Title: PC 52:4

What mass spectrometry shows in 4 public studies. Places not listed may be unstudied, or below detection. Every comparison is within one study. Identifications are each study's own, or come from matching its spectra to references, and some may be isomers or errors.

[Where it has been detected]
- brain (Mus musculus) — 2 studies
- basal ganglia (Mus musculus) — 2 studies
- cerebellum (Mus musculus) — 2 studies
- cerebral cortex (Mus musculus) — 2 studies
- hippocampus (Mus musculus) — 2 studies
- hypothalamus (Mus musculus) — 2 studies
- medulla (Mus musculus) — 2 studies
- midbrain (Mus musculus) — 2 studies
- olfactory bulb (Mus musculus) — 2 studies
- pons (Mus musculus) — 2 studies
- thalamus (Mus musculus) — 2 studies

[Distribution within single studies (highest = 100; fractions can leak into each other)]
- Mus musculus: olfactory bulb 100, basal ganglia 83, hypothalamus 74, hippocampus 68, down to cerebellum 30

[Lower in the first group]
- Fads2 knockout vs wild type [brain of 8-10 week old male C57BL/6J mice]: 2.8-fold (n=3)

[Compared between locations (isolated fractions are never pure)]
- cerebellum vs cerebral cortex [brain regions of 92-week-old wild-type C57BL/6N mice]: 2.6-fold lower (n=16)